== ILF3, Interleukin enhancer binding factor 3, Canis lupus [A0A5F4BQ51] ==

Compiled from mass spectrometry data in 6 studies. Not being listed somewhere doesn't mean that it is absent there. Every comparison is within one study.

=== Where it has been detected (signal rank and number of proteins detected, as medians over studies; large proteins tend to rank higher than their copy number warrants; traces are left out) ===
MDCK cells (Canis lupus familiaris with Influenza A virus): no. 150 of 1300 (1 study)
SI-6 cells (Canis lupus familiaris with Influenza A virus): no. 160 of 1300 (1 study)
mammary tumor: no. 240 of 2000 (1 study)
endothelial colony-forming cells: no. 460 of 7200 (1 study)

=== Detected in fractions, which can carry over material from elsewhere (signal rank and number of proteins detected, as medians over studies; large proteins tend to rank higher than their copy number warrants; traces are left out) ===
adipose-derived mesenchymal stem cells, culture medium: no. 140 of 770 (1 study)
dog uterine stromal cells, extracellular vesicles: no. 480 of 2200 (1 study)
jejunum, mucus: no. 940 of 3500 (1 study)